5576483, 4a-hydroxytetrahydrobiopterin dehydratase in Aedes aegypti [A0A1S4F318]

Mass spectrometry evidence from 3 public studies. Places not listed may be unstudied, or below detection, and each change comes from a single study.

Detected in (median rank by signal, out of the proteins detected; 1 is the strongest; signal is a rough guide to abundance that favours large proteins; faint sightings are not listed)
- embryo (Aedes aegypti with Wolbachia pipientis)	no. 390 of 1000 (1 study)
- Aag-2 cells	no. 990 of 1400 (1 study)

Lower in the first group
- 10 mM hemin for 24 h vs untreated [whole fourth-instar larvae of Aedes aegypti Rockefeller strain]: quantified only in Larvae control (n=3)

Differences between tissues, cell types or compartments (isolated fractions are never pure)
- early embryo vs testis [Aedes aegypti]: 16x higher (n=3)